WDR43 WD repeat-containing protein 43, Homo sapiens (entries 1 to 277 of 833)

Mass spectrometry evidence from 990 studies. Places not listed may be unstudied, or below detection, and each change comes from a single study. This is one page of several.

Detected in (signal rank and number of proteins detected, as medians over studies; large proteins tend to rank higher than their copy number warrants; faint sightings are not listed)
• Flp-In T-REx 293 cells [no. 260 of 8300 (1 study)]
• K029A cells [no. 240 of 6600 (1 study)]
• RCC4 cells [no. 290 of 6300 (1 study)]
• OV231 cells [no. 350 of 7200 (1 study)]
• NCI-H929 cells [no. 390 of 8500 (1 study)]
• CHP-212 cells [no. 220 of 1900 (1 study)]
• A549 cells (Homo sapiens with Human adenovirus C serotype 5) [no. 410 of 5600 (1 study)]
• HEK293T cells (Homo sapiens with Severe acute respiratory syndrome coronavirus 2) [no. 400 of 5200 (1 study)]
• PEO1 cells [no. 440 of 6300 (1 study)]
• CD4+ CAR-T cells [no. 440 of 5100 (1 study)]
• 293T cells (Homo sapiens with Severe acute respiratory syndrome coronavirus 2) [no. 580 of 7600 (1 study)]
• JJN-3 cells [no. 640 of 8400 (1 study)]
• U1 cells (Homo sapiens with Human immunodeficiency virus 1) [no. 630 of 6400 (1 study)]
• PSN1 cells [no. 760 of 8900 (1 study)]
• osteosarcoma cells [no. 700 of 7100 (1 study)]
• embryonic stem cells [no. 700 of 7100 (6 studies, 650 to 2100)]
• trophectoderm-like cells [no. 790 of 8600 (1 study)]
• KYSE-270 cells [no. 780 of 8300 (1 study)]
• SK-N-BE(2) cells (Homo sapiens with Human alphaherpesvirus 3) [no. 650 of 5600 (1 study)]
• D283 Med cells [no. 870 of 9600 (1 study)]
• fibroblasts (Homo sapiens with Human betaherpesvirus 5) [no. 750 of 6900 (1 study)]
• SNU-C5 cells (Homo sapiens with Escherichia coli) [no. 870 of 9100 (1 study)]
• OMM2.3 cells [no. 540 of 3300 (1 study)]
• SU.86.86 cells [no. 860 of 7900 (1 study)]
• ES-2 cells [no. 680 of 4800 (1 study)]
• pluripotent stem cells [no. 740 of 5600 (1 study)]
• N/TERT-1 keratinocytes [no. 820 of 6900 (1 study)]
• SNU-C5 cells [no. 890 of 8000 (1 study)]
• giant cell tumor of bone cells [no. 870 of 7000 (1 study)]
• NCI-H23 cells [no. 760 of 5400 (2 studies, 650 to 880)]
• JeKo-1 cells [no. 770 of 5500 (1 study)]
• LS174T cells [no. 720 of 4700 (2 studies, 440 to 1000)]
• EGI-1 cells [no. 800 of 5800 (1 study)]
• H460 cells [no. 730 of 4800 (2 studies, 600 to 850)]
• OV81.2 cells [no. 890 of 7200 (1 study)]
• cancer cell lines [no. 880 of 6900 (2 studies, 610 to 1100)]
• cultured cancer cells [no. 970 of 8300 (1 study)]
• Huh7 cells (Homo sapiens with Severe acute respiratory syndrome coronavirus 2) [no. 830 of 5900 (2 studies, 730 to 930)]
• lymphoma cell lines [no. 1000 of 9100 (1 study)]
• RD cells [no. 960 of 7700 (2 studies, 760 to 1200)]
• TIG-3 cells [no. 900 of 6700 (1 study)]
• SIG-M5 cells [no. 840 of 5800 (1 study)]
• BLM cells [no. 980 of 7700 (1 study)]
• 293T cells [no. 840 of 5400 (2 studies, 580 to 1100)]
• SW1463 cells [no. 1100 of 8600 (1 study)]
• RKO cells [no. 860 of 5600 (8 studies, middle half 710 to 980)]
• VM-Cub-1 cells [no. 560 of 2400 (1 study)]
• PLB-985 cells [no. 900 of 5900 (1 study)]
• embryoid bodies [no. 1000 of 7200 (1 study)]
• NIH:OVCAR-3 cells [no. 830 of 4900 (1 study)]
• Panc 10.05 cells [no. 870 of 5500 (1 study)]
• MEL202 R625G-DEG cells [no. 1100 of 7900 (1 study)]
• CHME3 cells [no. 730 of 3800 (1 study)]
• IGROV1 cells [no. 880 of 5200 (1 study)]
• HMC3 cells [no. 1100 of 8100 (2 studies, 930 to 1300)]
• NCI-H1568 cells [no. 1000 of 7200 (1 study)]
• BPH1 cells [no. 500 of 1600 (1 study)]
• Merkel cell carcinoma xenograft tumor (Homo sapiens with Mus musculus) [no. 1300 of 11000 (1 study)]
• BE(2)-C cells [no. 950 of 5400 (2 studies, 690 to 1200)]
• KG-1 cells [no. 1000 of 6000 (1 study)]
• Huh7 cells (Homo sapiens with MERS coronavirus) [no. 1100 of 6900 (1 study)]
• HD-MB03 cells [no. 850 of 4300 (2 studies, 660 to 1000)]
• Patu-T cells [no. 680 of 2800 (1 study)]
• induced pluripotent stem cells [no. 1100 of 7300 (18 studies, middle half 860 to 1600)]
• LP-1 cells [no. 1200 of 8100 (1 study)]
• U937 cells [no. 970 of 5400 (6 studies, 700 to 2500)]
• RS4;11 cells [no. 1000 of 5800 (1 study)]
• HAP1 cells [no. 1100 of 7000 (12 studies, middle half 1000 to 1300)]
• HaCaT cells (Homo sapiens with Human alphaherpesvirus 1) [no. 1000 of 5800 (1 study)]
• HMy2.C1R cells [no. 1200 of 7700 (1 study)]
• SH-SY5Y cells [no. 1200 of 7500 (13 studies, middle half 920 to 1500)]
• A431 cells [no. 1200 of 7900 (3 studies, 570 to 1300)]
• SK-MEL-147 cells [no. 1200 of 8000 (1 study)]
• HCT116 cells [no. 990 of 5300 (33 studies, middle half 840 to 1300)]
• THP-1 macrophages (Homo sapiens with Vaccinia virus) [no. 1200 of 7200 (1 study)]
• prostate cancer cells [no. 1200 of 7100 (3 studies, 760 to 1200)]
• HEL92.1.7 cells [no. 1100 of 5800 (1 study)]
• HepG2 cells [no. 1100 of 6200 (19 studies, middle half 750 to 1600)]
• proximal tubular epithelial cells [no. 1100 of 6400 (1 study)]
• OCI-AML3 cells [no. 930 of 4300 (3 studies, 780 to 1200)]
• SW1990 cells [no. 1200 of 7000 (1 study)]
• A673 cells [no. 1100 of 5900 (2 studies, 820 to 1400)]
• HT-29 cells [no. 1200 of 7100 (6 studies, 860 to 2200)]
• A375R cells [no. 1100 of 5600 (1 study)]
• iPSC-derived cardiomyocyte differentiation culture [no. 940 of 4400 (1 study)]
• SD-1 cells [no. 1100 of 5700 (1 study)]
• acute myeloid leukemia cells [no. 940 of 4300 (1 study)]
• WPMY-1 cells [no. 800 of 3100 (1 study)]
• KG-1a cells [no. 1100 of 6000 (1 study)]
• triple-negative breast cancer cells [no. 690 of 2300 (1 study)]
• CD4+ T cells [no. 1300 of 7700 (3 studies, 980 to 2300)]
• Calu-3 cells [no. 1200 of 7400 (2 studies, 1100 to 1400)]
• PL-21 cells [no. 1100 of 5700 (1 study)]
• neuroblastoma cells [no. 750 of 2700 (2 studies, 660 to 840)]
• LS1034 cells [no. 1300 of 7900 (1 study)]
• ACHN cells [no. 850 of 3400 (1 study)]
• SKM-1 cells [no. 1100 of 6000 (1 study)]
• ERα-CALUX cells [no. 1000 of 4700 (1 study)]
• ovarian clear cell carcinoma cells [no. 1100 of 6100 (1 study)]
• ME-1 cells [no. 1100 of 5800 (1 study)]
• MV4-11 cells [no. 1200 of 6700 (5 studies, 840 to 4700)]
• bone marrow mesenchymal stem cells [no. 1200 of 7100 (1 study)]
• CuFi-5 cells [no. 900 of 3700 (1 study)]
• SW620 cells [no. 1200 of 6500 (5 studies, 960 to 1400)]
• KCNR cells [no. 1400 of 8700 (1 study)]
• LS180 cells [no. 1600 of 11000 (1 study)]
• 1321N1 cells [no. 1600 of 11000 (1 study)]
• HL-60 cells [no. 1100 of 5400 (5 studies, 560 to 1900)]
• OVCAR-3 cells [no. 1300 of 7300 (3 studies, 580 to 1500)]
• MIA PaCa-2 cells [no. 1100 of 5200 (11 studies, middle half 960 to 1300)]
• NALM-6 cells [no. 1400 of 8100 (1 study)]
• A2780 cells [no. 1300 of 7300 (3 studies, 930 to 1400)]
• T-REx-293 cells [no. 1300 of 7100 (2 studies, 1100 to 1400)]
• GP2d cells [no. 1200 of 6200 (1 study)]
• KBM-7 cells [no. 1300 of 7500 (1 study)]
• RH36 cells [no. 1000 of 4300 (1 study)]
• Flp-In 293 cells [no. 1300 of 7700 (1 study)]
• A549-ACE2 cells (Homo sapiens with Severe acute respiratory syndrome-related coronavirus) [no. 1200 of 5700 (1 study)]
• iPSC-derived cardiac cells [no. 1300 of 6800 (1 study)]
• OPM-2 cells [no. 1400 of 8100 (1 study)]
• LM2 cells [no. 1300 of 7400 (1 study)]
• Panc-1 cells [no. 1200 of 6200 (6 studies, 750 to 2200)]
• LUHMES cells [no. 1100 of 4700 (2 studies, 950 to 1200)]
• HEK293 cells [no. 1200 of 6000 (45 studies, middle half 910 to 1700)]
• MM6 cells [no. 1200 of 5900 (1 study)]
• OCI-Ly1 cells [no. 1400 of 7900 (1 study)]
• SEM cells [no. 1400 of 8100 (1 study)]
• T2 cells [no. 1100 of 4700 (1 study)]
• EOL-1 cells [no. 1200 of 5900 (1 study)]
• Huh7 cells [no. 1400 of 7300 (10 studies, middle half 840 to 1800)]
• A-498 cells [no. 1200 of 5300 (2 studies, 1100 to 1200)]
• A431/CCKBR cells [no. 950 of 3500 (1 study)]
• RD cells (Homo sapiens with Enterovirus A71) [no. 820 of 2600 (1 study)]
• tumor pericytes [no. 1200 of 5600 (1 study)]
• HEL cells [no. 1200 of 5500 (1 study)]
• liver sinusoidal endothelial cells [no. 1300 of 6800 (1 study)]
• THP-1 cells (Homo sapiens with Semliki Forest virus) [no. 1100 of 4900 (1 study)]
• urothelial tumoroids [no. 1000 of 3800 (1 study)]
• A549-ACE2 cells (Homo sapiens with Severe acute respiratory syndrome coronavirus 2) [no. 1200 of 5700 (3 studies, 1200 to 1400)]
• OCI-AML5 cells [no. 1200 of 5900 (1 study)]
• Kasumi-1 cells [no. 1200 of 5200 (2 studies, 1100 to 1200)]
• HEK293T cells [no. 1200 of 5500 (42 studies, middle half 770 to 1800)]
• 1411H cells [no. 750 of 2100 (1 study)]
• A549 cells (Homo sapiens with Influenza A virus) [no. 1400 of 7100 (4 studies, 1300 to 2200)]
• UT-7 cells [no. 1300 of 5900 (1 study)]
• SK-BR-3 cells [no. 1200 of 5600 (3 studies, 1200 to 2800)]
• SK-MEL-28 cells [no. 1400 of 7000 (2 studies, 1300 to 1400)]
• HPAC cells [no. 1300 of 6100 (1 study)]
• A549-ACE2 cells [no. 1300 of 5700 (3 studies, 1200 to 1500)]
• Mono-Mac-6 cells [no. 1300 of 6000 (1 study)]
• SW480 and SW620 cells [no. 1000 of 3700 (1 study)]
• MAST109 cells [no. 1600 of 8700 (1 study)]
• low-grade serous ovarian cancer cells [no. 980 of 3400 (1 study)]
• Caki-1 cells [no. 980 of 3400 (1 study)]
• NB1 cells [no. 1500 of 8300 (2 studies, 1500 to 1600)]
• SK-MEL-239 cells [no. 1200 of 4700 (1 study)]
• H9 embryonic stem cells [no. 1100 of 4600 (1 study)]
• MOLM-13 cells [no. 1200 of 4800 (4 studies, 910 to 2200)]
• MelJuSo cells [no. 1200 of 5000 (2 studies)]
• KM12 cells [no. 1300 of 5500 (2 studies, 560 to 2000)]
• BT-20 cells [no. 1500 of 8100 (1 study)]
• N/TERT keratinocytes [no. 1200 of 4700 (1 study)]
• 1BR3-hTERT cells [no. 1500 of 7400 (1 study)]
• ECRF24 cells [no. 1000 of 3300 (1 study)]
• OVSAHO cells [no. 1200 of 5000 (1 study)]
• gastric cancer cell lines [no. 1500 of 7500 (1 study)]
• imBMEP-A cells [no. 1000 of 3500 (1 study)]
• Mast97 cells [no. 1600 of 8700 (1 study)]
• AMO-1 cells [no. 1100 of 3900 (2 studies, 1000 to 1200)]
• JHOC-5 cells [no. 1500 of 6900 (2 studies, 1000 to 1900)]
• NCI-H2030 cells [no. 1300 of 5600 (2 studies, 1100 to 1600)]
• SK-N-SH cells [no. 1000 of 3300 (1 study)]
• 2102Ep cells [no. 1000 of 3200 (1 study)]
• HEK293 Flp-In cells [no. 1600 of 8400 (1 study)]
• MCF10A cells [no. 1300 of 5600 (9 studies, middle half 1200 to 1700)]
• A375 cells [no. 1400 of 6000 (12 studies, middle half 1100 to 1700)]
• SW480 cells [no. 1500 of 6700 (8 studies, middle half 1300 to 1700)]
• cholangiocytes [no. 1500 of 7500 (1 study)]
• pancreatic cancer cells [no. 1400 of 6300 (3 studies, 1000 to 2300)]
• urothelial cells (Homo sapiens with BK polyomavirus) [no. 1600 of 7500 (1 study)]
• renal proximal tubular epithelial cells (Homo sapiens with BK polyomavirus) [no. 1600 of 7500 (1 study)]
• cervical squamous cell carcinoma cells [no. 1400 of 6300 (1 study)]
• MEG-01 cells [no. 1500 of 7300 (2 studies, 970 to 2100)]
• SET-2 cells [no. 1400 of 5900 (1 study)]
• SiHa cells (Homo sapiens with Human papillomavirus type 16) [no. 1100 of 3900 (1 study)]
• peripheral blood AML blasts [no. 1400 of 5500 (1 study)]
• T cells [no. 1100 of 3700 (5 studies, 880 to 2300)]
• T24 cells [no. 1400 of 5700 (3 studies, 1200 to 1600)]
• urothelial cells [no. 1600 of 7500 (1 study)]
• P12-ICHIKAWA cells [no. 1100 of 3300 (1 study)]
• OCI-AML2 cells [no. 1300 of 5200 (2 studies, 1300 to 1400)]
• A549 cells [no. 1500 of 6300 (28 studies, middle half 1200 to 1900)]
• ML-2 cells [no. 1400 of 5800 (1 study)]
• lymphoblastoid cells [no. 960 of 2700 (1 study)]
• CCRF-CEM cells [no. 1100 of 3600 (1 study)]
• MDA-MB-468 cells [no. 1400 of 5600 (5 studies, 1300 to 2100)]
• fibroblasts (Homo sapiens with human cytomegalovirus) [no. 1500 of 6600 (1 study)]
• renal proximal tubular epithelial cells [no. 1600 of 7500 (1 study)]
• hTERT RPE-1 cells [no. 1600 of 7100 (3 studies, 1400 to 2600)]
• DU145 cells [no. 1500 of 6200 (2 studies, 1200 to 1800)]
• HaCaT cells [no. 1300 of 4900 (6 studies, 680 to 1900)]
• A549 cells (Homo sapiens with Influenza B virus) [no. 1400 of 5300 (1 study)]
• B cells [no. 1300 of 4400 (2 studies, 940 to 1600)]
• Jurkat cells [no. 1500 of 5900 (16 studies, middle half 1200 to 1800)]
• MOLT-16 cells [no. 1100 of 3400 (1 study)]
• SF188 cells [no. 1000 of 2800 (1 study)]
• K562 cells [no. 1500 of 6000 (22 studies, middle half 1100 to 1700)]
• RPE1 cells [no. 1300 of 4600 (3 studies, 1200 to 1500)]
• NCI-H1975 cells [no. 1400 of 5500 (2 studies, 1400 to 1500)]
• Calu-3 cells (Homo sapiens with Severe acute respiratory syndrome coronavirus 2) [no. 1700 of 7400 (4 studies, 1100 to 2700)]
• fibroblasts [no. 1600 of 6800 (5 studies, 940 to 2400)]
• OVCAR-8 cells [no. 1500 of 6300 (2 studies, 1300 to 1800)]
• SNU-423 cells [no. 1600 of 6600 (1 study)]
• SeAx cells [no. 1100 of 3500 (1 study)]
• PEER cells [no. 1100 of 3400 (1 study)]
• SK-MEL-2 cells [no. 1600 of 6600 (1 study)]
• C3A cells [no. 1100 of 3400 (1 study)]
• U2OS cells [no. 1400 of 4800 (20 studies, middle half 1000 to 1800)]
• SUM159PT cells [no. 1500 of 5600 (5 studies, 770 to 1800)]
• MD55A3 cells [no. 1700 of 7700 (1 study)]
• MO3.13 cells [no. 810 of 1700 (1 study)]
• MDA-MB-231-LM2 cells [no. 1500 of 5600 (1 study)]
• colon organoids [no. 1700 of 7500 (1 study)]
• SCaBER cells [no. 1500 of 5400 (1 study)]
• colorectal cancer organoids [no. 1600 of 6300 (2 studies, 1300 to 1900)]
• mesenchymal stem cells [no. 1700 of 6900 (2 studies, 1100 to 2200)]
• AML cells [no. 1500 of 5800 (4 studies, 990 to 2400)]
• Ewing sarcoma cells [no. 1700 of 7300 (1 study)]
• HSC-6 cells [no. 1100 of 3200 (1 study)]
• cultured breast cell line [no. 1700 of 6900 (1 study)]
• SK-HEP-1 cells [no. 1200 of 3600 (1 study)]
• SK-N-SH cells (Homo sapiens with Japanese encephalitis virus) [no. 1100 of 3200 (1 study)]
• SK-N-SH cells (Homo sapiens with West Nile virus) [no. 1200 of 3200 (1 study)]
• SW48 cells [no. 1200 of 3400 (1 study)]
• MCF7-TR cells [no. 730 of 1300 (1 study)]
• HepAD38 cells [no. 1400 of 4400 (1 study)]
• SKOV3-IP1 cells [no. 1600 of 6300 (1 study)]
• HFF-1 cells [no. 1700 of 7200 (2 studies, 1200 to 2200)]
• CaOV3 cells [no. 1500 of 5000 (1 study)]
• MCF7 and T47D cells [no. 1800 of 7400 (1 study)]
• T-ALL cells [no. 1400 of 4800 (2 studies, 1100 to 1800)]
• iPS cells [no. 1200 of 3400 (5 studies, 880 to 1400)]
• MM.1S cells [no. 1600 of 5600 (8 studies, middle half 1500 to 1700)]
• RC-K8 cells [no. 1800 of 7800 (1 study)]
• HBEC3-KT cells [no. 1400 of 4600 (1 study)]
• mesangial cells [no. 1700 of 6800 (1 study)]
• prostate tumor orthograft (Homo sapiens with Mus musculus) [no. 1200 of 3000 (1 study)]
• HPNE cells [no. 1500 of 4900 (1 study)]
• DLD-1 cells [no. 1300 of 3800 (9 studies, middle half 1000 to 1600)]
• CD8+ CAR-T cells [no. 1700 of 6400 (1 study)]
• UM-UC-3 cells [no. 1400 of 4100 (2 studies, 1300 to 1400)]
• cerebral organoids [no. 1800 of 6800 (5 studies, 900 to 3400)]
• 92-1 cells [no. 1200 of 2900 (1 study)]
• AML blasts [no. 1600 of 5800 (2 studies, 1500 to 1700)]
• A549 cells (Homo sapiens with Simian adenovirus Y25 with Severe acute respiratory syndrome coronavirus 2) [no. 1700 of 6400 (1 study)]
• Hep3B2.1-7 cells [no. 1700 of 6600 (1 study)]
• MDA-MB-231 cells [no. 1500 of 4800 (30 studies, middle half 1000 to 1900)]
• naive pluripotent stem cells [no. 1400 of 4300 (1 study)]
• HBLAK cells [no. 1100 of 2400 (1 study)]
• CD34+ bone marrow cells [no. 1400 of 4100 (1 study)]
• SUP-T1 cells [no. 1200 of 3100 (1 study)]
• Ewing sarcoma xenograft tumors (Homo sapiens with Mus musculus) [no. 1600 of 5600 (1 study)]
• HUVEC [no. 1800 of 6500 (5 studies, 1400 to 2700)]
• BT-474 cells [no. 1700 of 5800 (4 studies, 760 to 2000)]
• NB4 cells [no. 1500 of 4900 (2 studies, 1100 to 2000)]
• H1975 cells [no. 1200 of 3000 (1 study)]
• 451Lu cells [no. 1400 of 4000 (1 study)]
• olfactory neuroepithelial cells [no. 1200 of 2900 (1 study)]
• RPMI-8226 cells [no. 1700 of 6200 (2 studies, 1600 to 1800)]
• CD34+ hematopoietic stem/progenitor cells [no. 1800 of 7000 (1 study)]
• skin tumor [no. 1800 of 6500 (1 study)]
• TEX cells [no. 1800 of 6800 (1 study)]
• Caki-2 cells [no. 1300 of 3300 (1 study)]
• LN-229 cells [no. 1200 of 2900 (1 study)]
• OMM2.5 cells [no. 1300 of 3400 (1 study)]
• LPS141 cells [no. 1800 of 6600 (1 study)]
• ACH-3P cells [no. 1100 of 2600 (1 study)]